Title: Fructose 1,6-bisphosphate

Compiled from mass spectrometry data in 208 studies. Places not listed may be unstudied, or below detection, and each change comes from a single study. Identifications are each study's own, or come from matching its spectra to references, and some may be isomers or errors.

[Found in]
  liver (Mus musculus) | 13 studies
  infected red blood cells (Plasmodium falciparum with Homo sapiens) | 13 studies
  cultured cells (Escherichia coli) | 7 studies
  K562 cells (Homo sapiens) | 5 studies
  cultured cells (Saccharomyces cerevisiae) | 5 studies
  blood serum (Homo sapiens) | 4 studies
  red blood cells (Homo sapiens) | 4 studies
  gastrocnemius muscle (Mus musculus) | 4 studies
  bone marrow-derived macrophages (Mus musculus) | 4 studies
  CD8+ T cells (Mus musculus) | 4 studies
  brain (Mus musculus) | 4 studies
  kidney (Mus musculus) | 4 studies
  heart (Mus musculus) | 4 studies
  liver (Rattus norvegicus) | 4 studies
  cultured cells (Synechococcus elongatus) | 4 studies
  liver (Homo sapiens) | 3 studies
  left ventricle (Homo sapiens) | 3 studies
  blood plasma (Homo sapiens) | 3 studies
  A549 cells (Homo sapiens) | 3 studies
  blood serum (Mus musculus) | 3 studies
  larva (Danio rerio) | 2 studies
  pancreas (Homo sapiens) | 2 studies
  MDA-MB-468 cells (Homo sapiens) | 2 studies
  MCF-7 cells (Homo sapiens) | 2 studies
  U2OS cells (Homo sapiens) | 2 studies
  A375 cells (Homo sapiens) | 2 studies
  right ventricle (Homo sapiens) | 2 studies
  MDA-MB-231 cells (Homo sapiens) | 2 studies
  SEM cells (Homo sapiens) | 2 studies
  lung fibroblasts (Mus musculus) | 2 studies
  RAW264.7 cells (Mus musculus) | 2 studies
  quadriceps muscle (Mus musculus) | 2 studies
  skeletal muscle (Mus musculus) | 2 studies
  blood plasma (Mus musculus) | 2 studies
  brown adipose tissue (Mus musculus) | 2 studies
  peritoneal macrophages (Mus musculus) | 2 studies
  spleen (Mus musculus) | 2 studies
  lung (Mus musculus) | 2 studies
  retina (Mus musculus) | 2 studies
  hippocampus (Mus musculus) | 2 studies
  3T3-L1 cells (Mus musculus) | 2 studies
  frontal cortex (Mus musculus) | 2 studies
  whole animal (Caenorhabditis elegans) | 1 study
  L1 larva (Caenorhabditis elegans) | 1 study
  mother bulb (Corydalis yanhusuo) | 1 study
  son bulb (Corydalis yanhusuo) | 1 study
  liver (Danio rerio) | 1 study
  fruit (Eriobotrya japonica) | 1 study
  glioma cells (Homo sapiens) | 1 study
  small airway epithelial cells (Homo sapiens) | 1 study
  small airway epithelial cells (Homo sapiens with Human metapneumovirus) | 1 study
  small airway epithelial cells (Homo sapiens with Human respiratory syncytial virus) | 1 study
  lung fibroblasts (Homo sapiens) | 1 study
  HL-60 cells (Homo sapiens) | 1 study
  PC-3 cells (Homo sapiens) | 1 study
  HepG2 cells (Homo sapiens) | 1 study
  HTR-8/SVneo cells (Homo sapiens) | 1 study
  fibroblasts (Homo sapiens) | 1 study
  NCI/ADR-RES cells (Homo sapiens) | 1 study
  HT-1080 cells (Homo sapiens) | 1 study
  HaCaT cells (Homo sapiens) | 1 study
  HOG cells (Homo sapiens) | 1 study
  brain organoids (Homo sapiens) | 1 study
  MOLM-13 cells (Homo sapiens) | 1 study
  feces (Homo sapiens) | 1 study
  neutrophils (Homo sapiens) | 1 study
  UOK262 cells (Homo sapiens) | 1 study
  A549 cells (Homo sapiens with Rickettsia parkeri) | 1 study
  ICC21 cells (Homo sapiens) | 1 study
  prostate tumor xenograft (Homo sapiens with Mus musculus) | 1 study
  SGBS cells (Homo sapiens) | 1 study
  SGBS adipocytes (Homo sapiens) | 1 study
  colorectal cancer cells (Homo sapiens) | 1 study
  xenograft tumor (Homo sapiens with Mus musculus) | 1 study
  CD8 CAR-T cells (Homo sapiens) | 1 study
  primary tumor (Homo sapiens) | 1 study
  metastatic tumor (Homo sapiens) | 1 study
  JHOC-5 cells (Homo sapiens) | 1 study
  CAL-120 cells (Homo sapiens) | 1 study
  HCC1806 cells (Homo sapiens) | 1 study
  Hs 578T cells (Homo sapiens) | 1 study
  SUM159PT cells (Homo sapiens) | 1 study
  pulmonary artery smooth muscle cells (Homo sapiens) | 1 study
  MDA-MB-453 cells (Homo sapiens) | 1 study
  lymphoblastoid cells (Homo sapiens) | 1 study
  lung tumor (Homo sapiens) | 1 study
  MIA PaCa-2 cells (Homo sapiens) | 1 study
  iPSC-derived microglia (Homo sapiens) | 1 study
  red blood cells (Homo sapiens with Plasmodium falciparum) | 1 study
  CAR-T cells (Homo sapiens) | 1 study
  blood (Homo sapiens) | 1 study
  CAL-51 cells (Homo sapiens) | 1 study
  platelets (Homo sapiens) | 1 study
  A375-VR cells (Homo sapiens) | 1 study
  IMR-90 cells (Homo sapiens) | 1 study
  H1299 cells (Homo sapiens) | 1 study
  A-498 cells (Homo sapiens) | 1 study
  UMRC-2 cells (Homo sapiens) | 1 study
  UMRC-6 cells (Homo sapiens) | 1 study
  right atrium (Homo sapiens) | 1 study
  HEK293 cells (Homo sapiens) | 1 study
  lymphoblastoid cell lines (Homo sapiens) | 1 study
  neural progenitor cells (Homo sapiens) | 1 study
  iPSC-derived forebrain neurons (Homo sapiens) | 1 study
  NALM-6 cells (Homo sapiens) | 1 study
  REH cells (Homo sapiens) | 1 study
  MDS-L cells (Homo sapiens) | 1 study
  fibroblasts (Mus musculus) | 1 study
  RAW264.7 cells (Mus musculus with murine norovirus 1) | 1 study
  tumor interstitial fluid (Mus musculus) | 1 study
  C2C12 myoblasts (Mus musculus) | 1 study
  kidney cortex (Mus musculus) | 1 study
  cecal contents (Mus musculus) | 1 study
  soft tissue sarcoma (Mus musculus) | 1 study
  intestinal organoids (Mus musculus) | 1 study
  podocytes (Mus musculus) | 1 study
  macrophages (Mus musculus) | 1 study
  macrophages (Mus musculus with Homo sapiens) | 1 study
  peritoneal macrophages (Mus musculus with Homo sapiens) | 1 study
  stress erythroid progenitors (Mus musculus) | 1 study
  red blood cells (Mus musculus) | 1 study
  duodenum (Mus musculus) | 1 study
  colon (Mus musculus) | 1 study
  skeletal muscle (tibialis anterior) (Mus musculus) | 1 study
  skeletal muscle (upper arm) (Mus musculus) | 1 study
  4T1 cells (Mus musculus) | 1 study
  hematopoietic stem and progenitor cells (Mus musculus) | 1 study
  tumor-infiltrating neutrophils (Mus musculus) | 1 study
  blood CD8+ T cells (Mus musculus) | 1 study
  spleen and lymph node CD8+ T cells (Mus musculus) | 1 study
  choroid plexus (Mus musculus) | 1 study
  spleen macrophages (Mus musculus) | 1 study
  fetal brain (Mus musculus) | 1 study
  placenta (Mus musculus) | 1 study
  HY19636 cells (Mus musculus) | 1 study
  MEL cells (Mus musculus) | 1 study
  erythroid progenitor cells (Mus musculus) | 1 study
  cerebrospinal fluid (Mus musculus) | 1 study
  embryonic liver (Mus musculus) | 1 study
  embryonic cerebrospinal fluid (Mus musculus) | 1 study
  CAR-T cells (Mus musculus) | 1 study
  bladder (Mus musculus) | 1 study
  thymus (Mus musculus) | 1 study
  tongue (Mus musculus) | 1 study
  cortex (Mus musculus) | 1 study
  peritoneal macrophages (Mus musculus with Salmonella enterica) | 1 study
  bone marrow-derived macrophages (Mus musculus with Escherichia coli) | 1 study
  extensor digitorum longus muscle (Mus musculus) | 1 study
  soleus muscle (Mus musculus) | 1 study
  lung tumor-derived cell lines (Mus musculus) | 1 study
  astrocytes (Mus musculus) | 1 study
  small intestine (Mus musculus) | 1 study
  bone marrow-derived macrophages (Mus musculus with Mycobacterium tuberculosis) | 1 study
  skeletal muscle (Oryctolagus cuniculus) | 1 study
  endothelial cells (Ovis aries) | 1 study
  cultured cells (Plasmodium falciparum) | 1 study
  infected red blood cells (Plasmodium falciparum) | 1 study
  cultured cells (Porphyromonas gingivalis) | 1 study
  fruit (Prunus armeniaca) | 1 study
  retina (Rattus norvegicus) | 1 study
  right ventricle (Rattus norvegicus) | 1 study
  hippocampus (Rattus norvegicus) | 1 study
  gastrocnemius muscle (Rattus norvegicus) | 1 study
  heart (Rattus norvegicus) | 1 study
  kidney (Rattus norvegicus) | 1 study
  lung (Rattus norvegicus) | 1 study
  brown adipose tissue (Rattus norvegicus) | 1 study
  white adipose tissue (Rattus norvegicus) | 1 study
  right atrium (Rattus norvegicus) | 1 study
  cultured cells (Salmonella enterica) | 1 study
  adult female worms (Schistosoma mansoni) | 1 study
  cecal microbiota (microbial community) | 1 study
  lake water column (microbial community) | 1 study

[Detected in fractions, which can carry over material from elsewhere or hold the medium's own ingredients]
  cultured cells, culture medium (Escherichia coli) | 1 study
  cardiac fibroblasts, culture medium (Homo sapiens) | 1 study
  culture medium (Homo sapiens) | 1 study
  culture medium (Mus musculus) | 1 study
  reactor water, culture medium (microbial community) | 1 study

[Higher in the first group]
  dimethyl-α-KG vs none, Idh3b siRNA, day 7 of differentiation [mouse 3T3-L1 cells]: 2-fold (n=3)
  4T1-SkM subline vs parental 4T1 [mouse 4T1 breast cancer cells]: 2.1-fold (n=3)
  doxycycline (endogenous NRF2 knockdown, full-length NRF2 rescue) vs no doxycycline [human A549 lung cancer cells with doxycycline-inducible NRF2 shRNA and shRNA-resistant full-length NRF2]: 2.8-fold (n=4)
  CT26 tumor-bearing vs non-tumor-bearing [blood plasma of BALB/c mice]: 2-fold (n=6)
  BST204 100 mg/kg plus 5-FU vs 5-FU alone, in tumor-bearing mice [blood plasma of BALB/c mice]: 1.7-fold (n=6)
  LPS (3 h) vs untreated, wild type [mouse bone marrow-derived macrophages]: 2.1-fold (n=4)
  LPS (12 h) vs untreated, wild type [mouse bone marrow-derived macrophages]: 2.2-fold (n=4)
  LPS (24 h) vs untreated, AMPK knockout [mouse bone marrow-derived macrophages]: 1.7-fold (n=4)
  LPS (24 h) vs untreated, in Nos2 knockout [mouse bone marrow-derived macrophages]: 8.6-fold (n=5)
  Nos2 knockout vs wild type, both with LPS for 24 h [mouse bone marrow-derived macrophages]: 7.8-fold (n=5)
  LPS priming and ATP stimulation vs untreated [bone marrow-derived macrophages from mice, cultured with L929-conditioned medium]: 4.1-fold (n=4)
  ATP vs LPS priming alone [bone marrow-derived macrophages from wild-type mice]: 6.3-fold (n=4)
  heat-killed E. coli (18 h) vs untreated [bone marrow-derived macrophages from WT mice]: 6.2-fold (n=6)
  PTEN and TP53 knockout vs wild type, both 1 month old [human iPSC-derived brain organoids]: 13-fold (n=5)
  PTEN, TP53, CDKN2A and CDKN2B knockout vs wild type, both 1 month old [human iPSC-derived brain organoids]: 6.4-fold (n=5)
  tamoxifen (24 h, FOXO1-ER activation) vs vehicle [C2C12 myoblasts expressing FOXO1-estrogen receptor fusion protein]: 7-fold (n=3)
  GOT1 knockout vs wild type, activated for 24 h [OT-I CD8+ T cells from mouse spleen and lymph nodes, activated in culture with anti-CD3 and anti-CD28]: 14-fold (n=3)
  GOT1 knockout vs wild type, in serine-replete medium [activated CD8+ T cells from mouse spleen and lymph nodes, cultured in vitro]: 10-fold (n=3)
  GOT1 knockout vs wild type, in serine-free medium [activated CD8+ T cells from mouse spleen and lymph nodes, cultured in vitro]: 2.9-fold (n=3)
  high dose tempol vs control [gut microbiota isolated from the cecal contents of 6-week-old male C57BL/6J mice, incubated in vitro under anaerobic conditions]: 1.9-fold (n=6)
  1% CO2 vs ambient CO2 [Synechococcus elongatus PCC 11802 cells grown in shake flasks]: 2.5-fold (n=3)
  GSH1 deletion vs wild type [Saccharomyces cerevisiae cells grown in synthetic complete medium]: 8.3-fold (n=5)
  SHIN1 plus inosine vs SHIN1 alone (48 h) [lineage-depleted erythroid progenitor cells from E14.5 mouse fetal liver, expanded in culture]: 3.3-fold (n=3)
  clock mutant knockout vs control [mouse fibroblast cells]: 9.1-fold (n=4)
  high-sugar diet vs normal diet, both fasted [heads of adult Drosophila melanogaster fed a high-sugar diet vs heads of adult Drosophila melanogaster fed a normal diet]: 2-fold (n=4)
  100 nM folic acid for 4 days vs 2,000 nM folic acid [human K562 cells]: 1.6-fold (n=4)
  100 nM folic acid for 8 days vs 2,000 nM folic acid [human K562 cells]: 1.5-fold (n=3)
  starvation (4 h) vs feeding (4 h), both empty vector RNAi [L1 larvae of Caenorhabditis elegans]: 2.4-fold (n=3)
  ischaemic cardiomyopathy with diabetes vs healthy donors [left ventricular myocardium of adult humans]: 1.7-fold (n=14)
  ischaemic cardiomyopathy without diabetes vs healthy donors [left ventricular myocardium of adult humans]: 1.6-fold (n=16)
  streptozotocin-induced diabetes vs non-diabetic, both on normal control diet [liver of adult male C57BL/6J mice fasted 16 h and then fed a liquid diet]: 2.6-fold (n=8)
  pregnancy day 11-13 vs nulliparous [liver of female rats]: 1.6-fold (n=4)
  pregnancy day 18-20 vs nulliparous [liver of female rats]: 1.7-fold (n=6)
  lactation day 10 vs nulliparous [liver of female rats]: 1.5-fold (n=5)
  high-fat diet vs chow diet [liver of adult male C57BL/6 mice]: 3.9-fold (n=4)
  p38 gamma knockdown vs scrambled control [human MDA-MB-231 breast cancer cells]: 2.2-fold (n=10)
  1 nM OT82 vs untreated [human MDS-L myelodysplastic syndrome cells]: 2.6-fold (n=4)
  100 nM OT82 vs untreated [human MDS-L myelodysplastic syndrome cells]: 18-fold (n=4)
  inosine vs vehicle, both in 2,000 nM folic acid [mouse erythroleukemia (MEL) cells]: 1.7-fold (n=3)
  inosine vs vehicle, both in 100 nM folic acid [mouse erythroleukemia (MEL) cells]: 1.9-fold (n=3)
  adaptation to 25 uM cystine for 4 weeks vs control [human MiaPaCa-2 pancreatic cancer cells]: 4.2-fold (n=3)
  BCS vs vehicle [human MOLT16 leukemia cells]: 2.7-fold (n=3)
  BCS vs vehicle [human NALM6 leukemia cells]: 3.2-fold (n=3)
  BCS vs vehicle [human NALM6 leukemia cells]: 3-fold (n=3)
  BCS vs vehicle [human REH leukemia cells]: 2-fold (n=3)
  insulin pre-perfusion before ischemia and reperfusion vs ischemia and reperfusion without insulin [right atrial tissue of ex vivo Langendorff-perfused rat hearts]: 5-fold (n=3)
  BCS vs vehicle [human SEM leukemia cells]: 2.3-fold (n=3)
  BCS copper chelation (6-8 days) vs vehicle [human SEM B-cell acute lymphoblastic leukemia cells]: 1.7-fold (n=3)
  rosiglitazone vs untreated differentiation [human SGBS cells differentiated in culture into adipocytes]: 7-fold (n=4)
  BST204 200 mg/kg plus 5-FU vs 5-FU alone, in tumor-bearing mice [skeletal muscle of BALB/c mice]: 6.5-fold (n=6)
  cysteine-rich diet vs purified control diet [small intestine of adult mice]: 1.9-fold (n=7)
  etoposide (3 h, no release) vs untreated [human U2OS osteosarcoma cells]: 1.6-fold (n=3)
  PRDX1 knockout vs wild type, both untreated [human U2OS PRDX1 knockout cells vs human U2OS osteosarcoma cells]: 1.6-fold (n=3)
  etoposide (3 h, no release) vs untreated in PRDX1 knockout [human U2OS PRDX1 knockout cells]: 1.7-fold (n=3)
  AP20187 24 h vs vehicle, wild-type ATF4 [human U2OS osteosarcoma cells with AP20187-dimerizable PERK]: 2-fold (n=3)
  AP20187 24 h vs vehicle, ATF4 knockout [human U2OS osteosarcoma cells with AP20187-dimerizable PERK]: 2.1-fold (n=3)

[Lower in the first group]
  MDI differentiation day 2 vs undifferentiated [mouse 3T3-L1 cells]: 2.5-fold (n=3)
  MDI differentiation day 4 vs undifferentiated [mouse 3T3-L1 cells]: 2.2-fold (n=3)
  MDI differentiation day 8 vs undifferentiated [mouse 3T3-L1 cells]: 5.2-fold (n=3)
  day 7 of differentiation vs day 0, control siRNA [mouse 3T3-L1 cells]: 1.8-fold (n=3)
  Idh3b siRNA vs control siRNA, day 7 of differentiation [mouse 3T3-L1 cells]: 2-fold (n=3)
  IL-1α plus S3QEL1.2 vs IL-1α alone [primary astrocytes cultured from cortex and hippocampus of postnatal wild-type mice]: 2.4-fold (n=4)
  after exhaustive exercise vs at rest [dried blood spots of healthy adult men]: 1.8-fold (n=66)
  febrile malaria in transmission season vs asymptomatic infection at end of dry season [blood plasma of Malian individuals infected with Plasmodium falciparum]: 8.7-fold (n=12)
  5-FU vs untreated, in tumor-bearing mice [blood plasma of BALB/c mice]: 2.9-fold (n=6)
  galactose vs glucose as sole sugar source [Mycobacterium tuberculosis-infected bone marrow-derived macrophages from C57BL/6 mice, differentiated in culture with M-CSF]: 2.9-fold (n=3)
  serine-free vs serine-replete medium, in GOT1 knockout cells [activated CD8+ T cells from mouse spleen and lymph nodes, cultured in vitro]: 2.2-fold (n=3)
  G6pd knockout vs G6pd control [activated splenic naive CD8+ T cells from male C57BL/6J mice, cultured with anti-CD3, anti-CD28 and IL-2 for 24 h]: 18-fold (n=3)
  Pgd knockout vs Pgd flox/flox control [activated splenic CD8+ T cells from mice, cultured 24 h with anti-CD3, anti-CD28 and IL-2]: 2.4-fold (n=3)
  0.7% isobutanol vs no isobutanol [Escherichia coli wild-type parental strain EcHW24 grown in NG50 minimal medium]: 6.6-fold (n=3)
  0.7% isobutanol vs no isobutanol [isobutanol-tolerant mutant Escherichia coli strain 38-20-4 grown in NG50 minimal medium]: 6.3-fold (n=3)
  RBP42 knockdown (2 days) vs wild type [bloodstream-form Trypanosoma brucei brucei RBP42Ty1 conditional knockdown cells]: 2-fold (n=4)
  SHIN1 (48 h) vs vehicle [lineage-depleted erythroid progenitor cells from E14.5 mouse fetal liver, expanded in culture]: 4.1-fold (n=3)
  aged (28 months) vs young (8 weeks) [gastrocnemius muscle of male C57BL/6J mice]: 2.6-fold (n=5)
  7 days hindlimb immobilization vs control [gastrocnemius muscle of 11-week-old male C57BL/6J mice]: 3.3-fold (n=4)
  FoxO1 transgenic vs wild type [gastrocnemius muscle of 11-week-old male C57BL/6J mice]: 1.7-fold (n=4)
  10 Gy irradiation vs no irradiation, both saline-infused [heart of adult mice]: 5.1-fold (n=4)
  9 Gy irradiation vs no irradiation, both iron-infused [heart of adult mice]: 3.9-fold (n=5)
  10 Gy irradiation vs no irradiation, both iron-infused [heart of adult mice]: 3.1-fold (n=5)
  BAY 2402234 vs DMSO, in empty-vector cells [human HOG oligodendroglioma cells expressing empty vector]: 2.3-fold (n=8)
  BAY 2402234 vs DMSO, in IDH1 R132H cells [human HOG oligodendroglioma cells expressing IDH1 R132H]: 2.1-fold (n=8)
  ML162 (10 µM, 2 h) vs DMSO [human HT1080 cells]: 2.8-fold (n=3)
  ML210 (10 µM, 2 h) vs DMSO [human HT1080 cells]: 1.5-fold (n=3)
  RSL3 (10 µM, 2 h) vs DMSO [human HT1080 cells]: 2.1-fold (n=3)
  DON vs untreated [HY19636 mouse pancreatic ductal adenocarcinoma cells]: 1.7-fold (n=3)
  DRP-104 vs untreated [HY19636 mouse pancreatic ductal adenocarcinoma cells]: 1.8-fold (n=3)
  P. falciparum-infected vs uninfected red blood cells, both untreated [magnetically purified Plasmodium falciparum 3D7 trophozoite-infected human red blood cells vs uninfected human red blood cells]: 36-fold (n=3, technical repeats)
  AICAR (500 nM) vs vehicle, both in 2000 nM folic acid [mouse erythroleukemia (MEL) cells]: 1.8-fold (n=3)
  100 nM folic acid for 6 days vs 2,000 nM folic acid [mouse erythroleukemia (MEL) cells in culture]: 1.8-fold (n=3)
  100 nM folic acid for 8 days vs 2,000 nM folic acid [mouse erythroleukemia (MEL) cells in culture]: 2-fold (n=3)
  100 nM vs 2000 nM folic acid, both with vehicle [mouse erythroleukemia (MEL) cells]: 2.1-fold (n=4)
  knock-out vs background genotype [cultured MFE cells from mice]: 2.4-fold (n=4)
  maturity period vs expansion period [mother bulbs of field-grown Corydalis yanhusuo]: 1.7-fold (n=3)
  BCS plus copper chloride vs BCS alone [human NALM6 leukemia cells]: 3.3-fold (n=3)
  Tug1 knockdown vs pLKO control [differentiated mouse podocyte cell line cells]: 2.2-fold (n=3)
  once-weekly prednisone vs vehicle [quadriceps muscle of 6-month-old male DBA/2J-mdx mice]: 3.6-fold (n=3)
  42 days of cold storage vs 1 day [leukodepleted packed red blood cells from healthy adult donors in ACD-A/AS-3 additive solution, cold-stored]: 2.7-fold (n=6)
  BCS plus copper chloride vs BCS alone [human REH leukemia cells]: 1.5-fold (n=3)
  I3IN002 vs DMSO [human SEM B-ALL leukemia cells]: 4-fold (n=3)
  day 3 vs day 0 of adipogenic differentiation [human SGBS cells during adipogenic differentiation]: 40-fold (n=6)
  day 6 vs day 0 of adipogenic differentiation [human SGBS cells during adipogenic differentiation]: 16-fold (n=6)
  day 9 vs day 0 of adipogenic differentiation [human SGBS cells during adipogenic differentiation]: 4-fold (n=6)
  5-FU vs untreated, in tumor-bearing mice [skeletal muscle of BALB/c mice]: 15-fold (n=6)
  hMPV 24 h vs hMPV 0 h [human small airway epithelial cells in culture]: 3-fold (n=3)
  9 Gy irradiation vs not irradiated, both saline-infused [spleen of mice]: 10-fold (n=4)
  10 Gy irradiation vs not irradiated, both saline-infused [spleen of mice]: 13-fold (n=4)
  11 Gy irradiation vs not irradiated, both saline-infused [spleen of mice]: 3.4-fold (n=4)
  9 Gy irradiation vs not irradiated, both iron-infused [spleen of mice]: 7.5-fold (n=5); this study has 2 more such comparisons

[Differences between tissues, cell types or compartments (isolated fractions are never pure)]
  kidney vs liver [Mus musculus]: 2.4-fold higher (n=3)